Calcium-transporting ATPase (Tc00.1047053509777.70) in Trypanosoma cruzi

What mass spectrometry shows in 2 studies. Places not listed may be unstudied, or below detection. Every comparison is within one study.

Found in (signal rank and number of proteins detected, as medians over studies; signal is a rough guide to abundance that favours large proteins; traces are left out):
amastigotes: no. 200 of 4700 (1 study)
trypomastigotes: no. 170 of 3400 (1 study)
epimastigotes: no. 470 of 7500 (1 study)
cultured cells: no. 650 of 1900 (1 study)
cultured cells: no. 680 of 1900 (1 study)

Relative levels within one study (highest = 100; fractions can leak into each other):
trypomastigotes 100, amastigotes 84, epimastigotes 42

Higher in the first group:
amastigote vs epimastigote stage, in Trypanosoma cruzi CL Brener parasites: 1.9-fold (n=8)